## Histone H2A-Bbd type 1 (H2ab1) in Mus musculus

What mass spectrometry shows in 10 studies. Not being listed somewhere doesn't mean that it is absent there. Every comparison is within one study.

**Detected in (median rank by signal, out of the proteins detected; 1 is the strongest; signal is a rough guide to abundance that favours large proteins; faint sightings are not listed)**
  testis | rank 1200 of 4400 (6 studies, 330 to 2100)
  sperm | rank 1500 of 4600 (2 studies, 1300 to 1800)
  round spermatids | rank 2200 of 6100 (2 studies, 1700 to 2800)

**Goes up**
  sorted male germ cells from mouse testis | round spermatids vs late diplotene spermatocytes | 32x (n=3)
  sorted male germ cells from mouse testis | early pachytene vs zygotene spermatocytes | 3x (n=3)

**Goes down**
  sorted male germ cells from mouse testis | zygotene vs leptotene spermatocytes | 1.7x (n=3)
  testes of adult mice | Mov10l1 conditional knockout vs littermate control | 47x (n=5)